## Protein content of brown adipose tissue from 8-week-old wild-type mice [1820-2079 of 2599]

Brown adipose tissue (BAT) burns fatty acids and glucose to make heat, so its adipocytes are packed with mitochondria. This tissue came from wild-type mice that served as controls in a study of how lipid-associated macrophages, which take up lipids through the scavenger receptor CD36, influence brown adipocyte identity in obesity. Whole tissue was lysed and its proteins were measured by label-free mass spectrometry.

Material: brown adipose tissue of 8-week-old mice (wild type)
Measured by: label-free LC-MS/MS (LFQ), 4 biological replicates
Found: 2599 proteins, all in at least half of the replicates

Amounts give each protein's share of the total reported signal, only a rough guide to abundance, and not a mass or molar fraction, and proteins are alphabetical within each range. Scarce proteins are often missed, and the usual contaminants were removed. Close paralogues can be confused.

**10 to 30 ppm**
Tartrate-resistant acid phosphatase type 5 (Acp5) [Q05117]; Acylphosphatase-1 (Acyp1) [P56376]; ADP-dependent glucokinase (Adpgk) [Q8VDL4]; Afadin (Afdn) [Q9QZQ1]; Mitochondrial inner membrane m-AAA protease component AFG3L1 (Afg3l1) [Q920A7]; Protein argonaute-2 (Ago2) [Q8CJG0]; Aldehyde dehydrogenase family 16 member A1 (Aldh16a1) [Q571I9]; Rabankyrin-5 (Ankfy1) [Q810B6]; Ankyrin repeat domain 50 (Ankrd50) [A6H6J9]; Anoctamin-10 (Ano10) [Q8BH79]; Anoctamin-6 (Ano6) [Q6P9J9]; Acidic leucine-rich nuclear phosphoprotein 32 family member A (Anp32a) [O35381]; AP-3 complex subunit mu-1 (Ap3m1) [Q9JKC8]; DNA repair nuclease/redox regulator APEX1 (Apex1) [P28352]; Apolipoprotein B-100 (Apob) [E9Q414].
Actin-related protein 2/3 complex subunit 5 (Arpc5) [Q9CPW4]; V-type proton ATPase subunit D (Atp6v1d) [P57746]; Ataxin-2-like protein (Atxn2l) [Q7TQH0]; Cholinesterase (Bche) [Q03311]; Myc box-dependent-interacting protein 1 (Bin1) [O08539]; Transcription factor BTF3 homolog 4 (Btf3l4) [Q9CQH7]; Mitotic checkpoint protein BUB3 (Bub3) [Q9WVA3]; eIF5-mimic protein 2 (Bzw1) [Q9CQC6]; Complement C1q subcomponent subunit B (C1qb) [P14106]; Complement C5 (C5) [P06684]; Calumenin (Calu) [O35887]; Calcium/calmodulin-dependent protein kinase type II subunit gamma (Camk2g) [Q923T9]; PAT complex subunit CCDC47 (Ccdc47) [Q9D024]; Mitochondrial potassium channel (Ccdc51) [Q3URS9]; Coiled-coil domain-containing protein 90B, mitochondrial (Ccdc90b) [Q8C3X2].
CD151 antigen (Cd151) [O35566]; Antigen-presenting glycoprotein CD1d1 (Cd1d1/Cd1d2) [P11609]; Centromere protein F (Cenpf) [E9Q3P4]; Putative lipid scramblase CLPTM1 (Clptm1) [Q8VBZ3]; Clusterin (Clu) [Q06890]; Protein canopy homolog 2 (Cnpy2) [Q9QXT0]; Coatomer subunit zeta-1 (Copz1) [P61924]; Coronin-7 (Coro7) [Q9D2V7]; Cytochrome c oxidase subunit 8B, mitochondrial (Cox8b) [P48772]; Peroxisomal carnitine O-octanoyltransferase (Crot) [Q9DC50]; Lambda-crystallin homolog (Cryl1) [Q99KP3]; Cystatin-C (Cst3) [P21460]; Lysosomal protective protein (Ctsa) [P16675]; Cullin-2 (Cul2) [Q9D4H8]; Cullin-4A (Cul4a) [Q3TCH7].
Copper homeostasis protein cutC homolog (Cutc) [Q9D8X1]; Cytochrome P450 2E1 (Cyp2e1) [Q05421]; CYFIP-related Rac1 interactor B (Cyrib) [Q921M7]; Aspartate--tRNA ligase, mitochondrial (Dars2) [Q8BIP0]; Dynactin subunit 4 (Dctn4) [Q8CBY8]; D-aspartate oxidase (Ddo) [Q922Z0]; Distal membrane-arm assembly complex protein 1 (Dmac1) [Q9CQ00]; ATP synthase subunit s, mitochondrial (Dmac2l) [Q9CRA7]; Developmentally-regulated GTP-binding protein 2 (Drg2) [Q9QXB9]; Dynein light chain 2, cytoplasmic (Dynll2) [Q9D0M5]; Protein EFR3 homolog A (Efr3a) [Q8BG67]; Eukaryotic translation initiation factor 4H (Eif4h) [Q9WUK2]; Coagulation factor XII (F12) [Q80YC5]; rRNA 2'-O-methyltransferase fibrillarin (Fbl) [P35550]; Fibulin-5 (Fbln5) [Q9WVH9].
Farnesyl pyrophosphate synthase (Fdps) [Q920E5]; Flotillin-1 (Flot1) [O08917]; Protein FMC1 homolog (Fmc1) [Q9CR13]; Ras GTPase-activating protein-binding protein 2 (G3bp2) [P97379]; N-acetylgalactosamine kinase (Galk2) [Q68FH4]; Guanylate-binding protein 6 (Gbp6) [A0A0G2JDV3]; GDP-L-fucose synthase (Gfus) [P23591]; Glutaredoxin-related protein 5, mitochondrial (Glrx5) [Q80Y14]; Glucosamine-6-phosphate deaminase 1 (Gnpda1) [O88958]; Vesicle transport protein GOT1B (Golt1b) [Q9CR60]; Gephyrin (Gphn) [Q8BUV3]; Interferon-induced very large GTPase 1 (Gvin1) [Q80SU7]; Glycogen [starch] synthase, liver (Gys2) [Q8VCB3]; Histone H1.2 (H1-2) [P15864]; H-2 class I histocompatibility antigen, L-D alpha chain (H2-L) [P01897].
Very-long-chain (3R)-3-hydroxyacyl-CoA dehydratase 3 (Hacd3) [Q8K2C9]; 2-hydroxyacyl-CoA lyase 1 (Hacl1) [Q9QXE0]; Adenosine 5'-monophosphoramidase HINT3 (Hint3) [Q9CPS6]; Heterogeneous nuclear ribonucleoprotein H2 (Hnrnph2) [P70333]; Heterogeneous nuclear ribonucleoprotein L-like (Hnrnpll) [Q921F4]; Isopentenyl-diphosphate Delta-isomerase 1 (Idi1) [P58044]; Immunoglobulin kappa chain variable 6-17 (Igkv6-17) [P01633]; Ig lambda-1 chain V region (Iglv1) [P01723]; Interleukin enhancer-binding factor 3 (Ilf3) [Q9Z1X4]; Inositol monophosphatase 2 (Impa2) [Q91UZ5]; Immunity-related GTPase family M protein 1 (Irgm1) [Q60766]; Isochorismatase domain-containing protein 2B (Isoc2b) [Q9DCC7]; Inositol-3-phosphate synthase 1 (Isyna1) [Q9JHU9]; Delta(14)-sterol reductase LBR (Lbr) [Q3U9G9]; Leukemia inhibitory factor receptor (Lifr) [P42703].
Lipoyl amidotransferase LIPT1, mitochondrial (Lipt1) [Q8VCM4]; Lon protease homolog 2, peroxisomal (Lonp2) [Q9DBN5]; Lysophospholipid acyltransferase 5 (Lpcat3) [Q91V01]; Lanosterol synthase (Lss) [Q8BLN5]; Dolichyl-diphosphooligosaccharide--protein glycosyltransferase subunit MAGT1 (Magt1) [Q9CQY5]; Alpha-mannosidase 2C1 (Man2c1) [Q91W89]; Methionine--tRNA ligase, mitochondrial (Mars2) [Q499X9]; Myelin basic protein (Mbp) [P04370]; Malignant T-cell-amplified sequence 1 (Mcts1) [Q9DB27]; Corrinoid adenosyltransferase MMAB (Mmab) [Q9D273]; Mannosyl-oligosaccharide glucosidase (Mogs) [Q80UM7]; Mitochondrial inner membrane protein Mpv17 (Mpv17) [P19258]; Large ribosomal subunit protein uL11m (Mrpl11) [Q9CQF0]; Large ribosomal subunit protein bL17m (Mrpl17) [Q9D8P4]; Large ribosomal subunit protein uL18m (Mrpl18) [Q9CQL5].
Large ribosomal subunit protein mL43 (Mrpl43) [Q99N89]; Small ribosomal subunit protein uS11m (Mrps11) [Q9DCA2]; Small ribosomal subunit protein uS14m (Mrps14) [Q9CR88]; Small ribosomal subunit protein uS15m (Mrps15) [Q9DC71]; Small ribosomal subunit protein uS17m (Mrps17) [Q9CQE3]; Small ribosomal subunit protein bS21m (Mrps21) [P58059]; Small ribosomal subunit protein bS1m (Mrps28) [Q9CY16]; Metastasis-associated protein MTA2 (Mta2) [Q9R190]; Mitochondrial fission regulator 1-like (Mtfr1l) [Q9CWE0]; Mitochondrial transcription rescue factor 1 (Mtres1) [Q9CQF4]; Exosome RNA helicase MTR4 (Mtrex) [Q9CZU3]; Myb-binding protein 1A (Mybbp1a) [Q7TPV4]; Myeloid-derived growth factor (Mydgf) [Q9CPT4]; Myosin light chain 3 (Myl3) [P09542]; Unconventional myosin-Ib (Myo1b) [P46735].
Unconventional myosin-VI (Myo6) [Q64331]; N-alpha-acetyltransferase 25, NatB auxiliary subunit (Naa25) [Q8BWZ3]; Asparaginyl-tRNA synthetase (Nars2) [Q8BGV0]; Protein NDRG1 (Ndrg1) [Q62433]; E3 ubiquitin-protein ligase NEDD4-like (Nedd4l) [Q8CFI0]; Nuclear factor 1 A-type (Nfia) [Q02780]; NHL repeat-containing protein 2 (Nhlrc2) [Q8BZW8]; NPC intracellular cholesterol transporter 2 (Npc2) [Q9Z0J0]; Nuclear protein localization protein 4 homolog (Nploc4) [P60670]; Neuroplastin (Nptn) [P97300]; Sterol-4-alpha-carboxylate 3-dehydrogenase, decarboxylating (Nsdhl) [Q9R1J0]; Cytosolic purine 5'-nucleotidase (Nt5c2) [Q3V1L4]; Nuclear pore complex protein Nup93 (Nup93) [Q8BJ71]; Oxysterol-binding protein 1 (Osbp) [Q3B7Z2]; Oxysterol-binding protein-related protein 11 (Osbpl11) [Q8CI95].
Ig kappa chain V-III region MOPC 70 (P01656); Protein-arginine deiminase type-2 (Padi2) [Q08642]; Palmdelphin (Palmd) [Q9JHU2]; Peroxisomal N(1)-acetyl-spermine/spermidine oxidase (Paox) [Q8C0L6]; Protein mono-ADP-ribosyltransferase PARP3 (Parp3) [Q3ULW8]; Pterin-4-alpha-carbinolamine dehydratase 2 (Pcbd2) [Q9CZL5]; Peroxisomal trans-2-enoyl-CoA reductase (Pecr) [Q99MZ7]; Serine/threonine-protein kinase N1 (Pkn1) [P70268]; Plexin-A1 (Plxna1) [P70206]; Calcium-independent phospholipase A2-gamma (Pnpla8) [Q8K1N1]; Pyridoxine-5'-phosphate oxidase (Pnpo) [Q91XF0]; Serine/threonine-protein phosphatase 6 catalytic subunit (Ppp6c) [Q9CQR6]; Serine/threonine-protein phosphatase 6 regulatory subunit 3 (Ppp6r3) [Q922D4]; Palmitoyl-protein thioesterase 1 (Ppt1) [O88531]; Guanine nucleotide-exchange factor SEC12 (Preb) [Q9WUQ2].
cAMP-dependent protein kinase type II-alpha regulatory subunit (Prkar2a) [P12367]; Interferon-inducible double-stranded RNA-dependent protein kinase activator A (Prkra) [Q9WTX2]; Phosphoribosyl pyrophosphate synthase-associated protein 2 (Prpsap2) [Q8R574]; Prostamide/prostaglandin F synthase (Prxl2b) [Q9DB60]; Phosphoserine aminotransferase (Psat1) [Q99K85]; Paraspeckle component 1 (Pspc1) [Q8R326]; Phosphoserine phosphatase (Psph) [Q99LS3]; Polypyrimidine tract-binding protein 3 (Ptbp3) [Q8BHD7]; Protein tyrosine phosphatase type IVA 1 (Ptp4a1/Ptp4a2) [Q63739]; Peroxisomal membrane protein 2 (Pxmp2) [P42925]; Pyrroline-5-carboxylate reductase 2 (Pycr2) [Q922Q4]; KH domain-containing RNA-binding protein QKI (Qki) [Q9QYS9]; UV excision repair protein RAD23 homolog A (Rad23a) [P54726]; Ran GTPase-activating protein 1 (Rangap1) [P46061]; Antiviral innate immune response receptor RIG-I (Rigi) [Q6Q899].
E3 ubiquitin-protein ligase RNF123 (Rnf123) [Q5XPI3]; Rho-associated protein kinase 2 (Rock2) [P70336]; Large ribosomal subunit protein eL29 (Rpl29) [P47915]; Large ribosomal subunit protein eL32 (Rpl32) [P62911]; Large ribosomal subunit protein eL36 (Rpl36) [P47964]; RNA transcription, translation and transport factor protein (RTRAF) [Q9CQE8]; Ryanodine receptor 1 (Ryr1) [E9PZQ0]; Protein SCO1 homolog, mitochondrial (Sco1) [Q5SUC9]; Signal peptidase complex catalytic subunit SEC11A (Sec11a) [Q9R0P6]; Protein SEC13 homolog (Sec13) [Q9D1M0]; Protein transport protein Sec23B (Sec23b) [Q9D662]; Septin-4 (Septin4) [P28661]; Splicing factor 1 (Sf1) [Q64213]; Epsilon-sarcoglycan (Sgce) [O70258]; S-phase kinase-associated protein 1 (Skp1) [Q9WTX5].
Mitochondrial adenyl nucleotide antiporter SLC25A23 (Slc25a23) [Q6GQS1]; Slc35a4 [A0A087WQH8]; Zinc transporter SLC39A7 (Slc39a7) [Q31125]; Small integral membrane protein 20 (Smim20) [D3Z7Q2]; Beta-1-syntrophin (Sntb1) [Q99L88]; Beta-2-syntrophin (Sntb2) [Q61235]; Sorting nexin-1 (Snx1) [Q9WV80]; Sorting nexin-6 (Snx6) [Q6P8X1]; Vinexin (Sorbs3) [Q9R1Z8]; Signal peptidase complex subunit 2 (Spcs2) [Q9CYN2]; Signal recognition particle receptor subunit beta (Srprb) [P47758]; Serrate RNA effector molecule homolog (Srrt) [Q99MR6]; Signal transducer and activator of transcription 5B (Stat5b) [P42232]; Striatin-3 (Strn3) [Q9ERG2]; Syntaxin-4 (Stx4) [P70452].
Protein SGT1 homolog (Sugt1) [Q9CX34]; Antigen peptide transporter 2 (Tap2) [P36371]; TBC1 domain family member 4 (Tbc1d4) [Q8BYJ6]; Transforming growth factor-beta-induced protein ig-h3 (Tgfbi) [P82198]; L-threonine aldolase (Tha1) [Q6XPS7]; Thy-1 membrane glycoprotein (Thy1) [P01831]; Complex I assembly factor TIMMDC1, mitochondrial (Timmdc1) [Q8BUY5]; Complex I assembly factor TMEM126B, mitochondrial (Tmem126b) [Q9D1R1]; Transmembrane protein 33 (Tmem33) [Q9CR67]; Transmembrane protein 65 (Tmem65) [Q4VAE3]; Tropomodulin-3 (Tmod3) [Q9JHJ0]; Lamina-associated polypeptide 2, isoforms beta/delta/epsilon/gamma (Tmpo) [Q61029]; Transportin-3 (Tnpo3) [Q6P2B1]; Toll-interacting protein (Tollip) [Q9QZ06]; Mitochondrial import receptor subunit TOM20 homolog (Tomm20) [Q9DCC8].
Mitochondrial import receptor subunit TOM7 homolog (Tomm7) [Q9D173]; Tubulin polymerization-promoting protein (Tppp) [Q7TQD2]; Transformer-2 protein homolog beta (Tra2b) [P62996]; Trafficking protein particle complex subunit 11 (Trappc11) [B2RXC1]; Trafficking protein particle complex subunit 6B (Trappc6b) [Q9D289]; CCA tRNA nucleotidyltransferase 1, mitochondrial (Trnt1) [Q8K1J6]; Splicing factor U2AF 35 kDa subunit (U2af1) [Q9D883]; NEDD8-activating enzyme E1 catalytic subunit (Uba3) [Q8C878]; Ubiquitin-protein ligase E3A (Ube3a) [O08759]; Ubiquitin carboxyl-terminal hydrolase isozyme L5 (Uchl5) [Q9WUP7]; Ubiquitin recognition factor in ER-associated degradation protein 1 (Ufd1) [P70362]; Protein VAC14 homolog (Vac14) [Q80WQ2]; Vacuolar protein sorting-associated protein 45 (Vps45) [P97390]; Vacuolar protein sorting-associated protein 4B (Vps4b) [P46467]; Tyrosine-protein kinase Yes (Yes1/Src) [Q04736].

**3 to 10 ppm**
Angiotensin-converting enzyme (Ace) [P09470]; Actin-related protein 10 (Actr10) [Q9QZB7]; Proteasomal ubiquitin receptor ADRM1 (Adrm1) [Q9JKV1]; AP-1 complex subunit sigma-1A (Ap1s1) [P61967]; DCC-interacting protein 13-alpha (Appl1) [Q8K3H0]; ADP-ribosylation factor-like protein 2 (Arl2) [Q9D0J4]; Ataxin-10 (Atxn10) [P28658]; Probable cysteine--tRNA ligase, mitochondrial (Cars2) [Q8BYM8].
CXXC motif containing zinc binding protein (Czib) [Q8BHG2]; Gamma-enolase (Eno2) [P17183]; Dimethylaniline monooxygenase [N-oxide-forming] 2 (Fmo2) [Q8K2I3]; FAD-dependent oxidoreductase domain-containing protein 1 (Foxred1) [Q3TQB2]; Gap junction alpha-1 protein (Gja1) [P23242]; Protein Hook homolog 3 (Hook3) [Q8BUK6]; Heat shock protein beta-6 (Hspb6) [Q5EBG6]; Intercellular adhesion molecule 2 (Icam2) [P35330].
Immunity-related GTPase family M protein 3 (Igtp) [Q9DCE9]; Methyl-CpG-binding protein 2 (Mecp2) [Q9Z2D6]; Mitofusin-1 (Mfn1) [Q811U4]; Large ribosomal subunit protein bL20m (Mrpl20) [Q9CQL4]; Transcription termination factor 2, mitochondrial (Mterf2) [Q8BKY8]; Ig lambda-1 chain C region (P01843); RNA-binding protein 39 (Rbm39) [Q8VH51]; Retinol dehydrogenase 13 (Rdh13) [Q8CEE7].
Sedoheptulokinase (Shpk) [Q9D5J6]; Solute carrier family 12 member 7 (Slc12a7) [Q9WVL3]; Schlafen family member 5 (Slfn5) [Q8CBA2]; U2 small nuclear ribonucleoprotein B'' (Snrpb2) [Q9CQI7]; Signal recognition particle subunit SRP68 (Srp68) [Q8BMA6]; TBC1 domain family member 13 (Tbc1d13) [Q8R3D1]; Tubulin-folding cofactor B (Tbcb) [Q9D1E6]; Tubulin-specific chaperone D (Tbcd) [Q8BYA0].
Thioredoxin-related transmembrane protein 1 (Tmx1) [Q8VBT0]; Mitochondrial tRNA-specific 2-thiouridylase 1 (Trmu) [Q9DAT5]; Thioredoxin-interacting protein (Txnip) [Q8BG60].